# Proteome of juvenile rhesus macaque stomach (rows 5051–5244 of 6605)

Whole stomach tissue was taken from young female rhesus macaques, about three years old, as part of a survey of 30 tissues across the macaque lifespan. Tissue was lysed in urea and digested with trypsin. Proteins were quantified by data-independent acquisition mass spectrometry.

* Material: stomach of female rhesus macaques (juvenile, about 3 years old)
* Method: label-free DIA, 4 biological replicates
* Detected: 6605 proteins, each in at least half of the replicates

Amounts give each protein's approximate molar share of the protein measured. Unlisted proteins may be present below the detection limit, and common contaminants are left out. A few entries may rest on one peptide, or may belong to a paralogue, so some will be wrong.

* HABP2, Factor VII-activating protease [F7DAC5]  4.2 ppm
* EGK_07145, Cysteine-rich tail protein 1 [G7NEU0]  4.2 ppm, detected in 3 of 4
* MARF1, Meiosis regulator and mRNA stability factor 1 [F7EVN5]  4.2 ppm, detected in 3 of 4
* ANAPC7, Anaphase-promoting complex subunit 7 [G7N5G4]  4.2 ppm
* SRPX, Sushi repeat containing protein X-linked [F6ZFL9]  4.2 ppm
* EGK_16573, Transportin-1 [G7MU97]  4.2 ppm
* ENTPD2, Ectonucleoside triphosphate diphosphohydrolase 2 [F7C527]  4.2 ppm, detected in 3 of 4
* ASAP1, ArfGAP with SH3 domain, ankyrin repeat and PH domain 1 [A0A1D5Q4B3]  4.2 ppm
* MYO19, Unconventional myosin-XIX [F7HT21]  4.2 ppm
* FMO4, Flavin-containing monooxygenase [F7D7C4]  4.2 ppm
* ACP6, Lysophosphatidic acid phosphatase type 6 [F6PJQ1]  4.2 ppm
* A0A1D5Q0S3, Uncharacterized protein  4.2 ppm
* FAM118B, Protein FAM118B [A0A1D5QWQ9]  4.2 ppm
* MFF, Mitochondrial fission factor [F6SVE6]  4.2 ppm
* SLC35B3, Adenosine 3'-phospho 5'-phosphosulfate transporter 2 [F7AYG6]  4.2 ppm
* F7F215, Ig-like domain-containing protein  4.2 ppm, detected in 3 of 4
* F6W9R6  4.2 ppm
* UNC13D, Protein unc-13 homolog D [F7H074]  4.2 ppm, detected in 3 of 4
* HTT, Huntingtin [F6VQZ3]  4.2 ppm
* MED14, Mediator of RNA polymerase II transcription subunit 14 [A0A1D5Q627]  4.2 ppm
* ZZEF1, Zinc finger ZZ-type and EF-hand domain containing 1 [A0A1D5QC42]  4.2 ppm
* A0A1D5QWL9  4.2 ppm
* A0A1D5QJY8  4.2 ppm, detected in 3 of 4
* FARP2, FERM, ARHGEF and pleckstrin domain-containing protein 2 [F7BN41]  4.2 ppm
* EGK_14438, Phenylalanine--tRNA ligase, mitochondrial [G7MQH9]  4.2 ppm
* A0A1D5R2V6  4.2 ppm
* EGK_16756, 3'-5' RNA helicase YTHDC2 [G7MVJ8]  4.2 ppm
* LRATD2, LRAT domain containing 2 [A0A1D5RB96]  4.1 ppm
* RBBP5, Retinoblastoma-binding protein 5 [A0A1D5QC74]  4.1 ppm
* TRAPPC6B, Trafficking protein particle complex subunit 6B [A0A1D5Q1H0]  4.1 ppm
* A0A1D5RI34  4.1 ppm, detected in 3 of 4
* AFAP1L2, Actin filament-associated protein 1-like 2 [A0A1D5RGB8]  4.1 ppm
* PGM2L1, Glucose 1,6-bisphosphate synthase [F7HRY0]  4.1 ppm
* AASS, Alpha-aminoadipic semialdehyde synthase, mitochondrial [H9FNH6]  4.1 ppm
* TOR1B, Torsin family 1 member B [F7GVH5]  4.1 ppm
* SLC12A7, Solute carrier family 12 member 7 [F6R182]  4.1 ppm
* EXOC8, Exocyst complex component 8 [F7BWL3]  4.1 ppm
* F7FVD5  4.1 ppm
* CASP9, Caspase-9 [H9F3H8]  4.1 ppm
* DPEP1, Dipeptidase [F6TVV6]  4.1 ppm
* PRPS1, Ribose-phosphate pyrophosphokinase 1 [H9FX80]  4.1 ppm, detected in 3 of 4
* NADSYN1, Glutamine-dependent NAD(+) synthetase [F7B8T2]  4.1 ppm
* NACC1, Nucleus accumbens associated 1 [H9EU72]  4.1 ppm
* GIT2, GIT ArfGAP 2 [F6UCN1]  4.1 ppm
* CMTM6, CKLF like MARVEL transmembrane domain containing 6 [F7BRV9]  4.1 ppm, detected in 3 of 4
* NKIRAS2, NF-kappa-B inhibitor-interacting Ras-like protein 2 [F7BYD9]  4.1 ppm
* EGK_01228, Threonine--tRNA ligase, mitochondrial [G7MDH6]  4.1 ppm
* EGK_18289, Protein farnesyltransferase subunit beta [G7MYA9]  4.1 ppm
* BAZ1B, Tyrosine-protein kinase BAZ1B [F7ETW7]  4.1 ppm
* TFB1M, rRNA adenine N(6)-methyltransferase [F6VAH2]  4.1 ppm, detected in 3 of 4
* CDKN2C, Cyclin-dependent kinase 4 inhibitor C [F6QTJ3]  4.1 ppm, detected in 3 of 4
* SNX17, Sorting nexin-17 [A0A1D5QIM9]  4.1 ppm
* GOLGA7, Golgin subfamily A member 7 [F7FQR1]  4.1 ppm
* CNOT6L, poly(A)-specific ribonuclease [A0A1D5RAR7]  4.1 ppm
* SLC25A51, Mitochondrial carrier triple repeat protein 1 [F7F3D4]  4.1 ppm
* FHL3, Four and a half LIM domains protein 3 [A0A1D5QLX7]  4.1 ppm
* EGK_07904, Osteomodulin [F6TDZ4]  4.1 ppm, detected in 3 of 4
* A0A1D5QDB1  4.1 ppm
* A0A1D5QMH5  4.1 ppm
* SYS1, Protein SYS1 homolog [F7FE74]  4.1 ppm, detected in 2 of 4
* IDUA, Alpha-L-iduronidase [H9FER1]  4.1 ppm
* A0A1D5Q8C6  4.1 ppm, detected in 3 of 4
* NR2F2, Nuclear receptor subfamily 2 group F member 2 [A0A1D5Q708]  4.1 ppm
* KIT, Mast/stem cell growth factor receptor [F6V858]  4.1 ppm
* CYRIA, CYFIP related Rac1 interactor A [F6UFH8]  4.1 ppm
* PLRG1, Pleiotropic regulator 1 [F6UZN9]  4.1 ppm
* PKP4, Plakophilin 4 [F6PTU9]  4.1 ppm
* KMT2A, Histone-lysine N-methyltransferase [F7FZ57]  4.1 ppm, detected in 3 of 4
* CRTAC1, Cartilage acidic protein 1 [A0A1D5R323]  4.1 ppm
* DYM, Dymeclin [G7NKP5]  4.1 ppm
* F7CVA5  4.1 ppm
* F6Z321  4.1 ppm
* ICA1, Islet cell autoantigen 1 [F7GQ13]  4.1 ppm
* CC2D1B, Coiled-coil and C2 domain-containing protein 1B [F7CZL5]  4.1 ppm
* ZFP36L2, mRNA decay activator protein ZFP36 [I0FUJ6]  4.1 ppm, detected in 3 of 4
* RALGAPB, Ral GTPase-activating protein subunit beta [H9ZBI4]  4 ppm
* SUPT6H, Transcription elongation factor SPT6 [G7NGK3]  4 ppm
* NT5DC3, 5'-nucleotidase domain containing 3 [F7HC19]  4 ppm, detected in 3 of 4
* CYP2C18, unspecific monooxygenase [E0V8I5]  4 ppm, detected in 3 of 4
* ALG8, Alpha-1,3-glucosyltransferase [A0A1D5QEP6]  4 ppm, detected in 3 of 4
* A0A1D5RI44  4 ppm
* ARHGEF10L, Rho guanine nucleotide exchange factor 10-like protein [F7G3F1]  4 ppm
* PLAAT4, Phospholipase A and acyltransferase 4 [A0A1D5Q266]  4 ppm
* A0A1D5QAK0  4 ppm
* ADCY5, Adenylate cyclase type 5 [A0A1D5QWQ7]  4 ppm
* A0A1D5R039  4 ppm
* TFIP11, Tuftelin-interacting protein 11 [A1XD94]  4 ppm
* GIMAP5, GTPase, IMAP family member 5 [F7CXI6]  4 ppm, detected in 3 of 4
* CADM3, Cell adhesion molecule 3 [G7ME45]  4 ppm
* RIT1, small monomeric GTPase [F6WZ38]  4 ppm
* MXRA5, Matrix remodeling associated 5 [F7HDX3]  4 ppm
* A0A1D5QAY6  4 ppm
* UCKL1, Uridine-cytidine kinase [F6Q8Q4]  4 ppm
* ADORA2A, Cytospin-A [A0A1D5Q2S7]  4 ppm, detected in 3 of 4
* PPFIA1, PTPRF interacting protein alpha 1 [A0A1D5Q833]  4 ppm
* SMAD4, Mothers against decapentaplegic homolog [A0A1D5QTT6]  4 ppm
* DOCK7, Dedicator of cytokinesis 7 [F6X070]  4 ppm
* FBXL8, F-box/LRR-repeat protein 8 [F6WWI3]  4 ppm
* RAB37, small monomeric GTPase [A0A1D5QYB2]  4 ppm
* EGK_04479, Interferon-induced helicase C domain-containing protein 1 [G7N867]  4 ppm
* F6UQX2  4 ppm
* EPS8, Epidermal growth factor receptor kinase substrate 8 [F6TUH1]  4 ppm
* WNK1, non-specific serine/threonine protein kinase [A0A1D5Q508]  4 ppm
* LRCH1, Leucine rich repeats and calponin homology domain containing 1 [A0A1D5R546]  4 ppm
* LOC714514, Complement C3 [A0A1D5QCC0]  4 ppm
* MMAA, Metabolism of cobalamin associated A [F7GUL5]  4 ppm
* DHRS7B, Dehydrogenase/reductase SDR family member 7B [A0A1D5QKN8]  4 ppm
* APP, Amyloid-beta A4 protein [A0A1D5R7X6]  4 ppm
* LIG3, DNA ligase [F6S760]  4 ppm
* TYW5, tRNA wybutosine-synthesizing protein 5 [F7FDE2]  4 ppm, detected in 3 of 4
* GMEB1, Glucocorticoid modulatory element-binding protein 1 isoform 1 [G7MI05]  4 ppm, detected in 3 of 4
* EGLN1, hypoxia-inducible factor-proline dioxygenase [I2CX88]  4 ppm, detected in 3 of 4
* DAAM2, Dishevelled associated activator of morphosis 2 [F6QKB4]  4 ppm
* SLC25A46, Mitochondrial outer membrane protein SLC25A46 [I0FL96]  4 ppm
* KHNYN, KH and NYN domain containing [F6YMB3]  4 ppm
* F7GST9  4 ppm, detected in 3 of 4
* F7BPT8  4 ppm
* EGK_09576, GATA-binding factor 6 [G7NKG6]  3.9 ppm, detected in 3 of 4
* DPH5, diphthine methyl ester synthase [F6S1G5]  3.9 ppm
* MTMR1, phosphatidylinositol-3,5-bisphosphate 3-phosphatase [A0A1D5QA88]  3.9 ppm
* LTN1, E3 ubiquitin-protein ligase listerin [F6SDK4]  3.9 ppm
* APTX, Aprataxin [F7C3I2]  3.9 ppm, detected in 3 of 4
* RBPMS2, RNA binding protein, mRNA processing factor 2 [F6ZBJ2]  3.9 ppm, detected in 3 of 4
* EGK_12556, GP-PDE domain-containing protein [F6XJZ4]  3.9 ppm
* MYO1F, Myosin IF [F7C433]  3.9 ppm
* SVIP, Small VCP interacting protein [H9ENV2]  3.9 ppm
* STX10, Syntaxin 10 [F6YXV7]  3.9 ppm, detected in 3 of 4
* YLPM1, YLP motif-containing protein 1 [G7MYT7]  3.9 ppm
* GRK5, G protein-coupled receptor kinase [F6Q976]  3.9 ppm
* KLHL42, Kelch-like protein 42 [F7DXU8]  3.9 ppm
* BAG5, BAG family molecular chaperone regulator 5 [F6PND4]  3.9 ppm
* ANK3, Ankyrin 3 [F7EBU2]  3.9 ppm
* F7H1N6  3.9 ppm
* A0A1D5QY50  3.9 ppm
* FAM83H, Family with sequence similarity 83 member H [F7BZ38]  3.9 ppm, detected in 3 of 4
* YTHDF2, YTH domain-containing family protein [A0A1D5QRD2]  3.9 ppm, detected in 3 of 4
* A0A1D5Q4R0  3.9 ppm, detected in 3 of 4
* TBCEL, Tubulin-specific chaperone cofactor E-like protein [F7HAJ3]  3.9 ppm
* POLR2M, Myocardial zonula adherens protein [F7GTM4]  3.9 ppm
* TASOR, Transcription activation suppressor [F7H086]  3.9 ppm
* DPYD, Dihydropyrimidine dehydrogenase [NADP(+)] [A0A1D5QCM1]  3.9 ppm
* IGSF8, Immunoglobulin superfamily member 8 [F6V1H3]  3.9 ppm
* MTMR9, Myotubularin-related protein 9 [G7N0I0]  3.9 ppm
* SLC25A23, Mitochondrial adenyl nucleotide antiporter SLC25A23 [F6WKD1]  3.9 ppm, detected in 3 of 4
* ENOSF1, Mitochondrial enolase superfamily member 1 [F6ZR44]  3.9 ppm
* LRWD1, Leucine-rich repeat and WD repeat-containing protein 1 [F7GYC7]  3.9 ppm
* CLCN3, Chloride channel protein [F6S3K2]  3.9 ppm
* CD276, CD276 antigen [F7G5V3]  3.9 ppm
* F7H6P7  3.9 ppm
* DNAJC5, DnaJ homolog subfamily C member 5 [F7F948]  3.9 ppm
* TNNI3K, TNNI3 interacting kinase [A0A1D5QBJ1]  3.9 ppm
* EPHB3, Ephrin type-B receptor 3 [F7ELA0]  3.9 ppm
* NHLRC3, NHL repeat-containing protein 3 [F6UX60]  3.9 ppm
* INTS13, Cell cycle regulator Mat89Bb homolog [H9FX01]  3.9 ppm
* A0A1D5R0F8  3.9 ppm
* ASAP2, ArfGAP with SH3 domain, ankyrin repeat and PH domain 2 [A0A1D5Q7M9]  3.9 ppm, detected in 3 of 4
* CNNM3, Metal transporter [F6SK88]  3.9 ppm
* VIL1, Villin-1 [F7CQ79]  3.9 ppm
* A0A1D5R0M4  3.9 ppm
* CD53, Tetraspanin [A0A1D5QWC8]  3.9 ppm
* SAT2, Spermidine/spermine N1-acetyltransferase family member 2 [A0A1D5QQY9]  3.9 ppm, detected in 3 of 4
* TAPT1, Transmembrane anterior posterior transformation 1 [F7GLW1]  3.9 ppm
* TBC1D10C, Carabin [F7GWK4]  3.9 ppm, detected in 3 of 4
* LOC719262, DNA polymerase [A0A1D5R2G0]  3.9 ppm
* TACC2, Transforming acidic coiled-coil containing protein 2 [F7HA56]  3.9 ppm
* ANTXR2, Anthrax toxin receptor [F6U3S4]  3.9 ppm
* PSMG3, Proteasome assembly chaperone 3 [F7H394]  3.8 ppm
* ADGRE5, Adhesion G protein-coupled receptor E5 [F6TY05]  3.8 ppm
* A0A1D5QR76  3.8 ppm
* CDC34, E2 ubiquitin-conjugating enzyme [H9FMP3]  3.8 ppm
* LPCAT2, Lysophosphatidylcholine acyltransferase 2 [A0A1D5Q5F4]  3.8 ppm
* SIL1, Nucleotide exchange factor SIL1 [A0A1D5Q250]  3.8 ppm
* EGK_13589, Nuclear envelope pore membrane protein POM 121C [G7MNZ4]  3.8 ppm
* TAF15, TATA-box binding protein associated factor 15 [A0A1D5Q2Q3]  3.8 ppm, detected in 3 of 4
* A0A1D5Q2E0  3.8 ppm
* DEDD, Death effector domain-containing protein [F6UTR2]  3.8 ppm
* SCG3, Secretogranin-3 [F7HMQ6]  3.8 ppm
* PDK3, Protein-serine/threonine kinase [A0A1D5Q6T5]  3.8 ppm
* WIPI2, WD repeat domain phosphoinositide-interacting protein 2 [F7F192]  3.8 ppm
* CNOT3, CCR4-NOT transcription complex subunit 3 [F6Y3K8]  3.8 ppm
* ST3GAL6, Type 2 lactosamine alpha-2,3-sialyltransferase [F6YSN5]  3.8 ppm, detected in 3 of 4
* BPTF, Bromodomain PHD finger transcription factor [F6ZW43]  3.8 ppm, detected in 3 of 4
* CAMK1D, calcium/calmodulin-dependent protein kinase [H9FXH1]  3.8 ppm
* CUL4A, Cullin-4A [A0A1D5Q2F9]  3.8 ppm
* MTMR2, Phosphatidylinositol-3,5-bisphosphate 3-phosphatase MTMR2 [F6W5A0]  3.8 ppm
* TAF7, Transcription initiation factor TFIID subunit 7 [F6T3U2]  3.8 ppm
* PARP9, Poly(ADP-ribose) polymerase family member 9 [A0A1D5R9M2]  3.8 ppm
* F7BR59  3.8 ppm
* WDR37, WD repeat-containing protein 37 [F6ZVS7]  3.8 ppm
* EXOC6, Exocyst complex component [A0A1D5Q137]  3.8 ppm
* F7CUF1  3.8 ppm, detected in 3 of 4
* PSMG1, Proteasome assembly chaperone 1 [G7MMS2]  3.8 ppm
* RABGGTB, Geranylgeranyl transferase type II subunit beta [A0A1D5QBT0]  3.8 ppm
* KIAA1468, RAB11-binding protein RELCH [H9ZBP4]  3.8 ppm